== Subtilisin-like protease SBT4.11 (SBT4.11), Arabidopsis thaliana [Q9FIG1] ==

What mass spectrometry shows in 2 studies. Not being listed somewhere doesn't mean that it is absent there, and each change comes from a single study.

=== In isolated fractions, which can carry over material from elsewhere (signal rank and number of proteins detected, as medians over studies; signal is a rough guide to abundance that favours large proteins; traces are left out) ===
- leaf apoplast, apoplastic fluid (Arabidopsis thaliana with Albugo laibachii) [no. 200 of 2000 (1 study)]
- leaf apoplast, apoplastic fluid (Arabidopsis thaliana with Albugo candida) [no. 340 of 2000 (1 study)]
- leaf, apoplastic fluid [no. 330 of 1300 (1 study)]